## GDP-L-fucose synthase (GFUS) in Homo sapiens [Q13630] (entries 1 to 225 of 903)

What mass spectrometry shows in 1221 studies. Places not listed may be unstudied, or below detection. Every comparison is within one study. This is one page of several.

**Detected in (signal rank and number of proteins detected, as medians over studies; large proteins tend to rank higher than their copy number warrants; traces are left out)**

• germinal vesicle oocytes  no. 220 of 6000 (1 study)
• 2-cell embryo  no. 250 of 6100 (1 study)
• intervertebral disc  no. 120 of 1400 (1 study)
• patient-derived tumoroids  no. 270 of 6600 (1 study)
• HCC1937 cells  no. 340 of 4100 (1 study)
• red blood cells  no. 120 of 480 (8 studies, middle half 100 to 150)
• exocrine pancreas  no. 430 of 5800 (2 studies, 350 to 500)
• reticulocytes  no. 200 of 1200 (1 study)
• blastocyst  no. 440 of 5800 (1 study)
• tear fluid  no. 290 of 2400 (7 studies, 180 to 460)
• skin organoid epidermis  no. 510 of 7100 (1 study)
• KURAMOCHI cells  no. 440 of 5100 (1 study)
• intervertebral disc (Homo sapiens with Mycobacterium tuberculosis)  no. 240 of 1400 (1 study)
• pancreatic stroma  no. 310 of 2000 (1 study)
• prostate tumor orthograft (Homo sapiens with Mus musculus)  no. 380 of 3000 (1 study)
• colorectal adenoma  no. 510 of 5200 (2 studies, 510 to 520)
• Merkel cell carcinoma xenograft tumor (Homo sapiens with Mus musculus)  no. 750 of 11000 (1 study)
• blood  no. 220 of 950 (3 studies, 170 to 330)
• metastatic pancreatic ductal adenocarcinoma tumor  no. 630 of 7000 (1 study)
• MDA-MB-415 cells  no. 510 of 4000 (1 study)
• rectal cancer  no. 530 of 4000 (1 study)
• SCaBER cells  no. 620 of 5400 (1 study)
• NCI-H660 cells  no. 820 of 9500 (1 study)
• kidney tubules  no. 590 of 5000 (1 study)
• NIH:OVCAR-3 cells  no. 590 of 4900 (1 study)
• tear fluid and conjunctival cells  no. 280 of 1100 (1 study)
• LS180 cells  no. 910 of 11000 (1 study)
• PC-3 cells  no. 670 of 5800 (10 studies, middle half 470 to 810)
• ocular surface  no. 360 of 1600 (1 study)
• pancreatic ductal adenocarcinoma xenograft (Homo sapiens with Mus musculus)  no. 470 of 2800 (1 study)
• choroid plexus organoids  no. 720 of 6300 (1 study)
• stratum corneum  no. 560 of 3500 (1 study)
• nasal secretions  no. 350 of 1400 (1 study)
• lymphoma cell lines  no. 900 of 9100 (1 study)
• BT-474 cells  no. 730 of 5800 (4 studies, 560 to 880)
• liver metastasis  no. 810 of 7000 (1 study)
• oocytes  no. 420 of 1900 (1 study)
• CD4+ CAR-T cells  no. 700 of 5100 (1 study)
• KM12SM cells  no. 800 of 6700 (1 study)
• breast milk  no. 220 of 460 (1 study)
• HFFF2 cells  no. 850 of 6700 (1 study)
• pancreatic tumor epithelium  no. 580 of 3200 (1 study)
• epidermis of skin equivalent  no. 640 of 3700 (1 study)
• memory T cells  no. 790 of 5500 (1 study)
• pancreas  no. 540 of 2600 (7 studies, 130 to 1100)
• SW1463 cells  no. 990 of 8600 (1 study)
• dermal interstitial fluid  no. 380 of 1300 (1 study)
• thrombus  no. 450 of 1800 (2 studies, 350 to 550)
• RERF-LC-KJ cells  no. 620 of 3300 (1 study)
• hematopoietic stem cells  no. 640 of 3500 (1 study)
• medulloblastoma tumor  no. 990 of 8300 (1 study)
• lung microvascular endothelial cells  no. 740 of 4600 (1 study)
• low-grade serous ovarian carcinoma cell lines  no. 810 of 5500 (1 study)
• colon cancer cells  no. 860 of 6100 (1 study)
• primary hepatocytes  no. 770 of 4900 (3 studies, 640 to 870)
• SK-MEL-147 cells  no. 990 of 8000 (1 study)
• placenta barrier model  no. 950 of 7000 (1 study)
• EGI-1 cells  no. 860 of 5800 (1 study)
• bone marrow reticulocytes  no. 480 of 1700 (1 study)
• BLM cells  no. 1000 of 7700 (1 study)
• colorectal tumor  no. 730 of 4000 (5 studies, 550 to 940)
• luminal progenitor cells  no. 880 of 5800 (1 study)
• H226 cells  no. 650 of 3100 (1 study)
• organotypic epidermis  no. 950 of 6700 (1 study)
• gingival crevicular fluid (Homo sapiens with microbial community)  no. 580 of 2500 (1 study)
• endometrium  no. 750 of 4000 (1 study)
• VL-17A cells  no. 930 of 6100 (1 study)
• LPS141 cells  no. 980 of 6600 (1 study)
• melanoma  no. 1000 of 7300 (3 studies, 1000 to 2800)
• VCaP cells  no. 950 of 6300 (2 studies, 890 to 1000)
• KM12C cells  no. 1000 of 6800 (1 study)
• infected red blood cells (Plasmodium falciparum with Homo sapiens)  no. 540 of 1900 (1 study)
• pelvis bone marrow  no. 910 of 5500 (1 study)
• ovarian tumor  no. 1100 of 7300 (3 studies, 970 to 1300)
• U2OS cells  no. 890 of 5200 (18 studies, middle half 590 to 1100)
• T47D cells  no. 810 of 4300 (8 studies, middle half 590 to 980)
• vertebra  no. 940 of 5700 (1 study)
• Calu-3 cells (Homo sapiens with Severe acute respiratory syndrome coronavirus 2)  no. 1100 of 7400 (4 studies, 470 to 2200)
• C3A cells  no. 740 of 3400 (1 study)
• blood outgrowth endothelial cells  no. 1100 of 8300 (1 study)
• A431 cells  no. 990 of 6200 (4 studies, 610 to 3000)
• lymph node perfusate  no. 490 of 1500 (1 study)
• differentiated neurons  no. 720 of 3200 (1 study)
• upper respiratory tract swabs (Homo sapiens with Severe acute respiratory syndrome coronavirus 2)  no. 440 of 1200 (1 study)
• mammary epithelial and breast cancer cell lines  no. 840 of 4300 (1 study)
• LNCaP cells  no. 990 of 6000 (7 studies, 420 to 1600)
• imBMEP-A cells  no. 760 of 3500 (1 study)
• colon goblet cells  no. 1100 of 6800 (1 study)
• exocrine pancreas parenchyma  no. 640 of 2500 (1 study)
• articular chondrocytes  no. 1100 of 7200 (1 study)
• anus  no. 660 of 2600 (1 study)
• skull bone marrow  no. 860 of 4300 (1 study)
• UPMD2 cells  no. 740 of 3200 (1 study)
• UPMM2 cells  no. 720 of 3000 (1 study)
• HT-29 cells  no. 1100 of 7100 (6 studies, 890 to 2200)
• naive B cells  no. 570 of 1800 (1 study)
• LNCaP AI cells  no. 1100 of 6700 (1 study)
• CD4+ T cells  no. 1200 of 7700 (3 studies, 1100 to 3000)
• neuroepithelial stem cells  no. 760 of 3200 (1 study)
• OE19 cells  no. 760 of 3200 (1 study)
• HFFF2 cells (Homo sapiens with Human betaherpesvirus 5)  no. 1100 of 6800 (1 study)
• AGS cells  no. 980 of 5300 (3 studies, 790 to 1200)
• colon  no. 900 of 4300 (8 studies, middle half 840 to 1100)
• chronic lymphocytic leukemia cells  no. 840 of 3800 (3 studies, 640 to 1200)
• endothelial colony forming cells  no. 1300 of 8300 (1 study)
• naive T cells  no. 1000 of 5400 (1 study)
• MOLM-13 cells  no. 960 of 4800 (4 studies, 620 to 1700)
• BT-20 cells  no. 1100 of 6000 (2 studies, 380 to 1800)
• skull  no. 900 of 4200 (2 studies, 760 to 1000)
• CD8+ CAR-T cells  no. 1100 of 6400 (1 study)
• H1944 cells  no. 720 of 2700 (1 study)
• head and neck squamous cell carcinoma tumor  no. 1300 of 9200 (1 study)
• SW1990 cells  no. 1200 of 7000 (1 study)
• LS174T cells  no. 960 of 4700 (2 studies, 690 to 1200)
• drain fluid  no. 540 of 1500 (1 study)
• KG-1 cells  no. 1100 of 6000 (1 study)
• MCF10A cells  no. 820 of 3400 (11 studies, middle half 610 to 900)
• vertebra bone marrow  no. 1000 of 5400 (1 study)
• pelvis  no. 1000 of 5400 (1 study)
• breast tumor  no. 800 of 3200 (9 studies, middle half 590 to 1000)
• B cells  no. 760 of 2900 (3 studies, 580 to 2800)
• mammary xenograft tumor (Homo sapiens with Mus musculus)  no. 1300 of 8100 (1 study)
• prostate cancer organoids  no. 1200 of 7100 (1 study)
• iPSC-derived midbrain dopaminergic neurons  no. 1200 of 6800 (2 studies, 1100 to 1200)
• bile  no. 650 of 2000 (2 studies, 410 to 890)
• pancreatic tumor  no. 1000 of 5100 (4 studies, 800 to 2000)
• MFM223 and MDA-MB-231 cells  no. 1200 of 6900 (1 study)
• intrahepatic cholangiocarcinoma cell lines  no. 750 of 2700 (1 study)
• jejunal mucosa  no. 1200 of 6400 (1 study)
• HCT-15 cells  no. 1100 of 5900 (2 studies, 990 to 1300)
• lung adenocarcinoma cells  no. 1100 of 5600 (3 studies, 520 to 1100)
• cardiac endothelial cells  no. 1400 of 8400 (1 study)
• jejunal enteroids  no. 1200 of 6700 (1 study)
• H460 cells  no. 1200 of 6500 (1 study)
• esophagus  no. 860 of 3400 (5 studies, 390 to 1300)
• AsPC-1 cells  no. 940 of 4000 (3 studies, 890 to 1100)
• dermal microvascular endothelial cells  no. 1200 of 6700 (2 studies)
• tumor interstitial fluid  no. 710 of 2200 (1 study)
• OVSAHO cells  no. 1100 of 5000 (1 study)
• ileum  no. 890 of 3500 (1 study)
• melanoma tumor  no. 790 of 2700 (1 study)
• ovarian carcinoma  no. 1000 of 4400 (1 study)
• MV4-11 cells  no. 1200 of 6300 (6 studies, 940 to 2100)
• lung  no. 970 of 4000 (8 studies, middle half 810 to 1300)
• MDA-MB-436 cells  no. 620 of 1600 (1 study)
• PSN1 cells  no. 1500 of 8900 (1 study)
• AML cells  no. 1200 of 6000 (3 studies, 730 to 2500)
• TT cells  no. 1400 of 8100 (1 study)
• cultured breast cell line  no. 1300 of 6900 (1 study)
• medulloblastoma  no. 1400 of 7700 (2 studies, 960 to 1800)
• LM3 cells  no. 1100 of 5300 (1 study)
• RPMI-8226 cells  no. 1200 of 6200 (2 studies, 1200 to 1300)
• UPMM3 cells  no. 880 of 3200 (1 study)
• NCH82 cells  no. 800 of 2600 (1 study)
• dermal lymphatic endothelial cells  no. 1100 of 4600 (1 study)
• T cells  no. 970 of 3700 (7 studies, 450 to 1900)
• hTERT RPE-1 cells  no. 1300 of 7100 (3 studies, 750 to 2200)
• LP-1 cells  no. 1400 of 8100 (1 study)
• olfactory mucosa  no. 920 of 3300 (1 study)
• H441 cells  no. 1400 of 7600 (3 studies, 1300 to 1800)
• Hs68 cells  no. 540 of 1200 (1 study)
• frontal cortex  no. 1200 of 5500 (2 studies, 1100 to 1300)
• hESC-derived organoids  no. 1400 of 7200 (1 study)
• keratinocytes  no. 1000 of 4100 (6 studies, 760 to 2400)
• transplanted colon organoids  no. 1100 of 4700 (1 study)
• breast  no. 1000 of 4200 (4 studies, 590 to 1300)
• leukemic stem/progenitor cells  no. 1400 of 7800 (1 study)
• liver  no. 1100 of 4700 (20 studies, middle half 880 to 1200)
• BJ-5ta cells  no. 1300 of 6400 (1 study)
• honeycomb cyst airway  no. 960 of 3500 (1 study)
• sperm  no. 1100 of 4500 (6 studies, 810 to 1400)
• SCC13 cells  no. 1100 of 4400 (1 study)
• RKO cells  no. 1200 of 5200 (9 studies, middle half 880 to 1300)
• skin tumor  no. 1300 of 6500 (1 study)
• mural thrombus  no. 680 of 1700 (1 study)
• skin  no. 920 of 3200 (12 studies, middle half 680 to 1200)
• OVCAR-8 cells  no. 1300 of 6000 (3 studies, 1300 to 1600)
• oral squamous cell carcinoma  no. 1100 of 4600 (1 study)
• gastric tumor tissue  no. 640 of 1500 (1 study)
• substantia nigra  no. 1200 of 5000 (2 studies, 940 to 1400)
• glioblastoma cells  no. 1200 of 5400 (4 studies, 840 to 2300)
• neurons  no. 1300 of 5800 (1 study)
• mobilized peripheral blood CD34+ cells  no. 1500 of 8300 (1 study)
• H1299 cells  no. 1400 of 7300 (3 studies, 340 to 1500)
• ALL-SIL cells  no. 960 of 3300 (1 study)
• double-positive cells  no. 1300 of 5800 (1 study)
• cholangiocytes  no. 1500 of 7500 (1 study)
• coronary artery endothelial cells  no. 1000 of 3900 (4 studies, 810 to 2100)
• surgical drain fluid  no. 690 of 1700 (1 study)
• NCI-H838 cells  no. 940 of 3100 (1 study)
• jejunal enterocytes  no. 1300 of 6200 (1 study)
• HUVEC-CS cells  no. 1300 of 5900 (1 study)
• ERα-CALUX cells  no. 1200 of 4700 (1 study)
• brain organoids (Homo sapiens with Oropouche virus)  no. 1200 of 5200 (1 study)
• umbilical vein endothelial cells  no. 1300 of 5400 (5 studies, 810 to 2000)
• NCI-H2030 cells  no. 1300 of 5600 (2 studies, 1200 to 1400)
• Jurkat cells  no. 1400 of 6300 (16 studies, middle half 1300 to 1800)
• colon mucosa  no. 1100 of 3700 (4 studies, 950 to 1100)
• HL-60 cells  no. 1200 of 4600 (6 studies, 1000 to 3700)
• bronchoalveolar lavage fluid  no. 1200 of 4600 (1 study)
• CD8+ T cell clones  no. 930 of 2800 (1 study)
• cardiac fibroblasts  no. 990 of 3200 (2 studies, 900 to 1100)
• brain microvascular endothelial cells  no. 1400 of 5900 (2 studies, 1200 to 1500)
• lentoid bodies  no. 1600 of 8700 (1 study)
• SK-HEP-1 cells  no. 1100 of 3600 (1 study)
• MCF7 and T47D cells  no. 1500 of 7400 (1 study)
• liver endothelial cells  no. 1600 of 8400 (1 study)
• MEG-01 cells  no. 1500 of 7300 (2 studies, 840 to 2200)
• trophectoderm-like cells  no. 1600 of 8600 (1 study)
• U251 cells  no. 1300 of 5400 (3 studies, 780 to 2100)
• peripheral blood mononuclear cells  no. 1400 of 5900 (5 studies, 700 to 3000)
• SK-MEL-2 cells  no. 1400 of 6600 (1 study)
• visceral adipose tissue  no. 700 of 1600 (1 study)
• MCF-7 cells  no. 1200 of 4600 (32 studies, middle half 1000 to 1500)
• thymus  no. 990 of 3100 (1 study)
• Panc 10.05 cells  no. 1300 of 5500 (1 study)
• HBEC3-KT cells  no. 1200 of 4600 (1 study)
• thyroid gland  no. 1100 of 4000 (3 studies, 700 to 1300)
• kidney tubular epithelial cells  no. 1700 of 9200 (1 study)
• lung endothelial cells  no. 1700 of 8500 (1 study)
• HUVEC  no. 1400 of 6300 (6 studies, 910 to 1700)
• giant cell tumor of bone cells  no. 1500 of 7000 (1 study)
• NCM460 cells  no. 670 of 1300 (1 study)
• nasal epithelium ALI culture  no. 1200 of 4300 (1 study)
• Huh7 cells  no. 1600 of 7300 (10 studies, middle half 1300 to 3100)